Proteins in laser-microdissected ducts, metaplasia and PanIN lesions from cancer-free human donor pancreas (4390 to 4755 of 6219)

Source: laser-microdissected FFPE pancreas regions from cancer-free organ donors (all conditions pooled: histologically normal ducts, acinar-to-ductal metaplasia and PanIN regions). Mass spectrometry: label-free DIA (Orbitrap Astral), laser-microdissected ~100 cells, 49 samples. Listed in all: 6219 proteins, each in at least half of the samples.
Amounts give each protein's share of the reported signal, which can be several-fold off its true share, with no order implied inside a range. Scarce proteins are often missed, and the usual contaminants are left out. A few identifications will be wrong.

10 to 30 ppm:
AASS (Alpha-aminoadipic semialdehyde synthase, mitochondrial); AATF (Protein AATF); ACAD10 (Acyl-CoA dehydrogenase family member 10); ACOT8 (Acyl-coenzyme A thioesterase 8); ACOX3 (Peroxisomal acyl-coenzyme A oxidase 3); ACYP1 (Acylphosphatase-1); ADAM28 (Disintegrin and metalloproteinase domain-containing protein 28); AFG2B (ATPase family gene 2 protein homolog B); AFMID (Kynurenine formamidase); AFTPH (Aftiphilin).
AGO3 (Protein argonaute-3); AKAP12 (A-kinase anchor protein 12); AKR1C4 (Aldo-keto reductase family 1 member C4); AKT2 (RAC-beta serine/threonine-protein kinase); AMFR (E3 ubiquitin-protein ligase AMFR); ANKRD28 (Serine/threonine-protein phosphatase 6 regulatory ankyrin repeat subunit A); ANKRD44 (Serine/threonine-protein phosphatase 6 regulatory ankyrin repeat subunit B); ANKS1A (Ankyrin repeat and SAM domain-containing protein 1A); APAF1 (Apoptotic protease-activating factor 1); APIP (Methylthioribulose-1-phosphate dehydratase).
ARHGAP27 (Rho GTPase-activating protein 27); ARHGAP35 (Rho GTPase-activating protein 35); ARHGAP5 (Rho GTPase-activating protein 5); ARHGEF11 (Rho guanine nucleotide exchange factor 11); ARL5A (ADP-ribosylation factor-like protein 5A); ARMC9 (LisH domain-containing protein ARMC9); ARRDC1 (Arrestin domain-containing protein 1); ASCC1 (Activating signal cointegrator 1 complex subunit 1); ATG9A (Autophagy-related protein 9A); ATP11A (Phospholipid-transporting ATPase IH).
ATP6AP2 (Renin receptor); ATP6V1D (V-type proton ATPase subunit D); ATP6V1F (V-type proton ATPase subunit F); ATPAF1 (ATP synthase mitochondrial F1 complex assembly factor 1); ATXN1L (Ataxin-1-like); B2M (Beta-2-microglobulin); B3GAT3 (Galactosylgalactosylxylosylprotein 3-beta-glucuronosyltransferase 3); BACE2 (Beta-secretase 2); BAK1 (Bcl-2 homologous antagonist/killer); BLNK (B-cell linker protein).
BLOC1S1 (Biogenesis of lysosome-related organelles complex 1 subunit 1); BPTF (Nucleosome-remodeling factor subunit BPTF); BRAT1 (Integrator complex assembly factor BRAT1); C1orf122 (Uncharacterized protein C1orf122); C1QA (Complement C1q subcomponent subunit A); C2orf49 (Ashwin); C5 (Complement C5); CACNA2D1 (Voltage-dependent calcium channel subunit alpha-2/delta-1); CAMK2G (Calcium/calmodulin-dependent protein kinase type II subunit gamma); CARNMT1 (Carnosine N-methyltransferase).
CAVIN3 (Caveolae-associated protein 3); CBX8 (Chromobox protein homolog 8); CCDC174 (Coiled-coil domain-containing protein 174); CCDC51 (Mitochondrial potassium channel); CD81 (CD81 antigen); CDC23 (Cell division cycle protein 23 homolog); CDK6 (Cyclin-dependent kinase 6); CDR2L (Cerebellar degeneration-related protein 2-like); CDS1 (Phosphatidate cytidylyltransferase 1); CDS2 (Phosphatidate cytidylyltransferase 2).
CENPC (Centromere protein C); CEP43 (Centrosomal protein 43); CHKB (Choline/ethanolamine kinase); CHMP7 (Charged multivesicular body protein 7); CIAO2A (Cytosolic iron-sulfur assembly component 2A); CLDN1 (Claudin-1); CNOT11 (CCR4-NOT transcription complex subunit 11); COA4 (Cytochrome c oxidase assembly factor 4 homolog, mitochondrial); COQ8B (Atypical kinase COQ8B, mitochondrial); COX15 (Heme A synthase COX15).
CPEB4 (Cytoplasmic polyadenylation element-binding protein 4); CRACD (Capping protein-inhibiting regulator of actin dynamics); CRISP3 (Cysteine-rich secretory protein 3); CTDSP1 (Carboxy-terminal domain RNA polymerase II polypeptide A small phosphatase 1); CTPS1 (CTP synthase 1); CTSV (Cathepsin L2); CUSTOS (Protein CUSTOS); CXXC1 (CXXC-type zinc finger protein 1); CYB5R2 (NADH-cytochrome b5 reductase 2); CYP7B1 (Cytochrome P450 7B1).
DCAF7 (DDB1- and CUL4-associated factor 7); DCAF8 (DDB1- and CUL4-associated factor 8); DCUN1D5 (DCN1-like protein 5); DDX31 (ATP-dependent DNA helicase DDX31); DDX3Y (ATP-dependent RNA helicase DDX3Y); DDX51 (ATP-dependent RNA helicase DDX51); DHX57 (Putative ATP-dependent RNA helicase DHX57); DMXL1 (DmX-like protein 1); DNAJC19 (Mitochondrial import inner membrane translocase subunit TIM14); DNAJC21 (DnaJ homolog subfamily C member 21).
EEPD1 (Endonuclease/exonuclease/phosphatase family domain-containing protein 1); EFL1 (Elongation factor-like GTPase 1); EIF2D (Eukaryotic translation initiation factor 2D); ELP4 (Elongator complex protein 4); ENPP4 (Bis(5'-adenosyl)-triphosphatase ENPP4); EP300 (Histone acetyltransferase p300); ERC1 (ELKS/Rab6-interacting/CAST family member 1); ERCC2 (General transcription and DNA repair factor IIH helicase subunit XPD); ERCC3 (General transcription and DNA repair factor IIH helicase/translocase subunit XPB); EXOSC1 (Exosome complex component CSL4).
F13A1 (Coagulation factor XIII A chain); F5 (Coagulation factor V); FAM114A1 (Protein NOXP20); FAM136A (Protein FAM136A); FAM174A (Membrane protein FAM174A); FAM50B (Protein FAM50B); FAM83B (Protein FAM83B); FBXL18 (F-box/LRR-repeat protein 18); FBXO3 (F-box only protein 3); FBXO38 (F-box only protein 38).
FBXO7 (F-box only protein 7); FCHSD1 (F-BAR and double SH3 domains protein 1); FGGY (FGGY carbohydrate kinase domain-containing protein); FHIP2B (FHF complex subunit HOOK-interacting protein 2B); FNTB (Protein farnesyltransferase subunit beta); FOCAD (Focadhesin); FRG1 (Protein FRG1); FRK (Tyrosine-protein kinase FRK); FRMD8 (FERM domain-containing protein 8); FXR2 (RNA-binding protein FXR2).
GABARAPL1 (Gamma-aminobutyric acid receptor-associated protein-like 1); GALNT10 (Polypeptide N-acetylgalactosaminyltransferase 10); GFM2 (Ribosome-releasing factor 2, mitochondrial); GIMAP4 (GTPase IMAP family member 4); GLA (Alpha-galactosidase A); GMEB1 (Glucocorticoid modulatory element-binding protein 1); GMEB2 (Glucocorticoid modulatory element-binding protein 2); GNPAT (Dihydroxyacetone phosphate acyltransferase); GOLGA7 (Golgin subfamily A member 7); GOSR1 (Golgi SNAP receptor complex member 1).
GPATCH8 (G patch domain-containing protein 8); GSTA1 (Glutathione S-transferase A1); GTF2E1 (General transcription factor IIE subunit 1); GTPBP6 (Putative GTP-binding protein 6); GUF1 (Translation factor GUF1, mitochondrial); HAX1 (HCLS1-associated protein X-1); HCLS1 (Hematopoietic lineage cell-specific protein); HEATR5B (HEAT repeat-containing protein 5B); HELZ2 (3'-5' exoribonuclease HELZ2); HLA-E (HLA class I histocompatibility antigen, alpha chain E).
HOOK2 (Protein Hook homolog 2); HSDL1 (Inactive hydroxysteroid dehydrogenase-like protein 1); HYCC2 (Hyccin 2); HYI (Putative hydroxypyruvate isomerase); ICA1 (Islet cell autoantigen 1); IGHV4-61/IGHV4-39/IGHV4-59/… (Immunoglobulin heavy variable 4-61); IGKV2D-24/IGKV2-24 (Probable non-functional immunoglobulin kappa variable 2D-24); INIP (SOSS complex subunit C); INTS13 (Integrator complex subunit 13); INTS14 (Integrator complex subunit 14).
INTS4 (Integrator complex subunit 4); INTS9 (Integrator complex subunit 9); ITGB2 (Integrin beta-2); ITIH4 (Inter-alpha-trypsin inhibitor heavy chain H4); JAK1 (Tyrosine-protein kinase JAK1); KALRN (Kalirin); KANK4 (KN motif and ankyrin repeat domain-containing protein 4); KCTD1 (BTB/POZ domain-containing protein KCTD1); KDM5C (Lysine-specific demethylase 5C); KLHL36 (Kelch-like protein 36).
LBP (Lipopolysaccharide-binding protein); LDHAL6B (L-lactate dehydrogenase A-like 6B); LIG4 (DNA ligase 4); LIPT2 (Octanoyl-[acyl-carrier-protein]:protein N-octanoyltransferase LIPT2, mitochondrial); LRRC8A (Volume-regulated anion channel subunit LRRC8A); LRWD1 (Leucine-rich repeat and WD repeat-containing protein 1); LSM14B (Protein LSM14 homolog B); MAD2L1 (Mitotic spindle assembly checkpoint protein MAD2A); MAP3K5 (Mitogen-activated protein kinase kinase kinase 5); MBTD1 (MBT domain-containing protein 1).
MCTP2 (Multiple C2 and transmembrane domain-containing protein 2); MED25 (Mediator of RNA polymerase II transcription subunit 25); MFSD6 (Major facilitator superfamily domain-containing protein 6); MGAT5 (Alpha-1,6-mannosylglycoprotein 6-beta-N-acetylglucosaminyltransferase A); MIDEAS (Mitotic deacetylase-associated SANT domain protein); MKKS (Alternative protein MKKS); MKRN2 (E3 ubiquitin-protein ligase makorin-2); MMP14 (Matrix metalloproteinase-14); MON1B (Vacuolar fusion protein MON1 homolog B); MPHOSPH10 (U3 small nucleolar ribonucleoprotein protein MPP10).
MPLKIP (M-phase-specific PLK1-interacting protein); MPP1 (55 kDa erythrocyte membrane protein); MPZL1 (Myelin protein zero-like protein 1); MRPL3 (Large ribosomal subunit protein uL3m); MRPL44 (Large ribosomal subunit protein mL44); MRPS11 (Small ribosomal subunit protein uS11m); MRPS26 (Small ribosomal subunit protein mS26); MTA1 (Metastasis-associated protein MTA1); MTA3 (Metastasis-associated protein MTA3); MTFR1L (Mitochondrial fission regulator 1-like).
MTR (Methionine synthase); MZT2B (Mitotic-spindle organizing protein 2B); NAGA (Alpha-N-acetylgalactosaminidase); NAPEPLD (N-acyl-phosphatidylethanolamine-hydrolyzing phospholipase D); NBEAL1 (Neurobeachin-like protein 1); NDUFV3 (NADH dehydrogenase [ubiquinone] flavoprotein 3, mitochondrial); NEMP1 (Nuclear envelope integral membrane protein 1); NF1 (Neurofibromin); NHLRC3 (NHL repeat-containing protein 3); NKIRAS2 (NF-kappa-B inhibitor-interacting Ras-like protein 2).
NME7 (Nucleoside diphosphate kinase homolog 7); NMRAL1 (NmrA-like family domain-containing protein 1); NOL11 (Nucleolar protein 11); NOL4L (Nucleolar protein 4-like); NOP14 (Nucleolar protein 14); NOP53 (Ribosome biogenesis protein NOP53); NR2F6 (Nuclear receptor subfamily 2 group F member 6); NRF1 (Nuclear respiratory factor 1); NUDT12 (NAD-capped RNA hydrolase NUDT12); NUDT9 (ADP-ribose pyrophosphatase, mitochondrial).
ORC2 (Origin recognition complex subunit 2); P4HA1 (Prolyl 4-hydroxylase subunit alpha-1); PAAF1 (Proteasomal ATPase-associated factor 1); PARP10 (Protein mono-ADP-ribosyltransferase PARP10); PATJ (InaD-like protein); PATL1 (Protein PAT1 homolog 1); PCM1 (Pericentriolar material 1 protein); PDCL3 (Phosducin-like protein 3); PDE5A (cGMP-specific 3',5'-cyclic phosphodiesterase); PDE6D (Retinal rod rhodopsin-sensitive cGMP 3',5'-cyclic phosphodiesterase subunit delta).
PDPK1 (3-phosphoinositide-dependent protein kinase 1); PDX1 (Pancreas/duodenum homeobox protein 1); PELO (Protein pelota homolog); PEX1 (Peroxisomal ATPase PEX1); PGK2 (Phosphoglycerate kinase 2); PGP (Glycerol-3-phosphate phosphatase); PGPEP1 (Pyroglutamyl-peptidase 1); PHF23 (PHD finger protein 23); PIR (Pirin); PKP1 (Plakophilin-1).
PLD2 (Phospholipase D2); PLEKHG3 (Pleckstrin homology domain-containing family G member 3); PLEKHJ1 (Pleckstrin homology domain-containing family J member 1); PMF1 (Polyamine-modulated factor 1); POFUT1 (GDP-fucose protein O-fucosyltransferase 1); POLR3C (DNA-directed RNA polymerase III subunit RPC3); POLR3E (DNA-directed RNA polymerase III subunit RPC5); POLR3F (DNA-directed RNA polymerase III subunit RPC6); POMGNT2 (Protein O-linked-mannose beta-1,4-N-acetylglucosaminyltransferase 2); POU2F1 (POU domain, class 2, transcription factor 1).
PPFIBP1 (Liprin-beta-1); PPFIBP2 (Liprin-beta-2); PPP2R3C (Serine/threonine-protein phosphatase 2A regulatory subunit B'' subunit gamma); PRKRA (Interferon-inducible double-stranded RNA-dependent protein kinase activator A); PRMT2 (Protein arginine N-methyltransferase 2); PRUNE1 (Exopolyphosphatase PRUNE1); PSAT1 (Phosphoserine aminotransferase); PSMG3 (Proteasome assembly chaperone 3); PTEN (Phosphatidylinositol 3,4,5-trisphosphate 3-phosphatase and dual-specificity protein phosphatase PTEN); PTK2B (Protein-tyrosine kinase 2-beta).
PTPN12 (Tyrosine-protein phosphatase non-receptor type 12); PYCR1 (Pyrroline-5-carboxylate reductase 1, mitochondrial); PYGO2 (Pygopus homolog 2); QSOX2 (Sulfhydryl oxidase 2); RAB24 (Ras-related protein Rab-24); RAB29 (Ras-related protein Rab-7L1); RAB3B (Ras-related protein Rab-3B); RABGEF1 (Rab5 GDP/GTP exchange factor); RASA1 (Ras GTPase-activating protein 1); RASSF5 (Ras association domain-containing protein 5).
RAVER2 (Ribonucleoprotein PTB-binding 2); RBCK1 (RanBP-type and C3HC4-type zinc finger-containing protein 1); RBM15B (Putative RNA-binding protein 15B); RBM19 (Probable RNA-binding protein 19); RCC1L (RCC1-like G exchanging factor-like protein); RCCD1 (RCC1 domain-containing protein 1); RCOR1 (REST corepressor 1); RGL2 (Ral guanine nucleotide dissociation stimulator-like 2); RHPN2 (Rhophilin-2); RINT1 (RAD50-interacting protein 1).
RMDN2 (Regulator of microtubule dynamics protein 2); RMND1 (Required for meiotic nuclear division protein 1 homolog); RNF214 (RING finger protein 214); RPH3AL (Rab effector Noc2); RPL36 (Large ribosomal subunit protein eL36); RRAGC (Ras-related GTP-binding protein C); RUNDC1 (RUN domain-containing protein 1); SAMD9 (Sterile alpha motif domain-containing protein 9); SARDH (Sarcosine dehydrogenase, mitochondrial); SCYL3 (Protein-associating with the carboxyl-terminal domain of ezrin).
SDCBP (Syntenin-1); SDE2 (Splicing regulator SDE2); SEL1L3 (Protein sel-1 homolog 3); SETD1A (Histone-lysine N-methyltransferase SETD1A); SLC12A4 (Solute carrier family 12 member 4); SLC16A1 (Monocarboxylate transporter 1); SLC25A15 (Mitochondrial ornithine transporter 1); SLC30A6 (Zinc transporter 6); SLU7 (Pre-mRNA-splicing factor SLU7); SMG1 (Serine/threonine-protein kinase SMG1).
SMG9 (Nonsense-mediated mRNA decay factor SMG9); SOWAHC (Ankyrin repeat domain-containing protein SOWAHC); SPIN1 (Spindlin-1); SPINT2 (Kunitz-type protease inhibitor 2); SPNS1 (Protein spinster homolog 1); SPTY2D1 (Protein SPT2 homolog); SRPK2 (SRSF protein kinase 2); STK38L (Serine/threonine-protein kinase 38-like); STS (Steryl-sulfatase); STX10 (Syntaxin-10).
SYNJ2 (Synaptojanin-2); SYT8 (Synaptotagmin-8); TAF6L (TAF6-like RNA polymerase II p300/CBP-associated factor-associated factor 65 kDa subunit 6L); TARBP1 (tRNA (guanosine(18)-2'-O)-methyltransferase TARBP1); TBC1D2B (TBC1 domain family member 2B); TBRG4 (FAST kinase domain-containing protein 4); TCAF2 (TRPM8 channel-associated factor 2); TCF20 (Transcription factor 20); TDP2 (Tyrosyl-DNA phosphodiesterase 2); TEAD1 (Transcriptional enhancer factor TEF-1).
TENT2 (Poly(A) RNA polymerase GLD2); TFB1M (Dimethyladenosine transferase 1, mitochondrial); THUMPD3 (tRNA (guanine(6)-N(2))-methyltransferase THUMP3); TIMM8B (Mitochondrial import inner membrane translocase subunit Tim8 B); TMCC1 (Transmembrane and coiled-coil domains protein 1); TMEM87B (Transmembrane protein 87B); TNFAIP2 (Tumor necrosis factor alpha-induced protein 2); TNIP1 (TNFAIP3-interacting protein 1); TNK1 (Non-receptor tyrosine-protein kinase TNK1); TOMM40 (Mitochondrial import receptor subunit TOM40 homolog).
TOR2A (Torsin-2A); TRAPPC11 (Trafficking protein particle complex subunit 11); TRIM33 (E3 ubiquitin-protein ligase TRIM33); TRIM65 (E3 ubiquitin-protein ligase TRIM65); TRIP4 (Activating signal cointegrator 1); TRMU (Mitochondrial tRNA-specific 2-thiouridylase 1); TSC2 (Tuberin); TTC19 (Tetratricopeptide repeat protein 19, mitochondrial); TTC4 (Tetratricopeptide repeat protein 4); TTC7A (Tetratricopeptide repeat protein 7A).
UBE2Z (Ubiquitin-conjugating enzyme E2 Z); UBE4B (Ubiquitin conjugation factor E4 B); UBL3 (Ubiquitin-like protein 3); UBQLN2 (Ubiquilin-2); UBR2 (E3 ubiquitin-protein ligase UBR2); UBR7 (Putative E3 ubiquitin-protein ligase UBR7); UCKL1 (Uridine-cytidine kinase-like 1); UHRF2 (E3 ubiquitin-protein ligase UHRF2); UNC13B (Protein unc-13 homolog B); URB2 (Unhealthy ribosome biogenesis protein 2 homolog).
UTP15 (U3 small nucleolar RNA-associated protein 15 homolog); UTP20 (Small subunit processome component 20 homolog); UVRAG (UV radiation resistance-associated gene protein); VMAC (Vimentin-type intermediate filament-associated coiled-coil protein); VPS37A (Vacuolar protein sorting-associated protein 37A); VPS37B (Vacuolar protein sorting-associated protein 37B); VRK1 (Serine/threonine-protein kinase VRK1); WDR3 (WD repeat-containing protein 3); WDR45B (WD repeat domain phosphoinositide-interacting protein 3); WDR46 (WD repeat-containing protein 46).
XIAP (E3 ubiquitin-protein ligase XIAP); XPO5 (Exportin-5); YTHDF2 (YTH domain-containing family protein 2); ZC3H7B (Zinc finger CCCH domain-containing protein 7B); ZDHHC13 (Palmitoyltransferase ZDHHC13); ZFC3H1 (Zinc finger C3H1 domain-containing protein); ZG16B (Pancreatic adenocarcinoma up-regulated factor); ZGPAT (Zinc finger CCCH-type with G patch domain-containing protein); ZKSCAN1 (Zinc finger protein with KRAB and SCAN domains 1); ZMIZ1 (Zinc finger MIZ domain-containing protein 1).
ZMYM4 (Zinc finger MYM-type protein 4); ZNF148 (Zinc finger protein 148); ZNF598 (E3 ubiquitin-protein ligase ZNF598); ZNF687 (Zinc finger protein 687); ZNF706 (Zinc finger protein 706); ZNF800 (Zinc finger protein 800).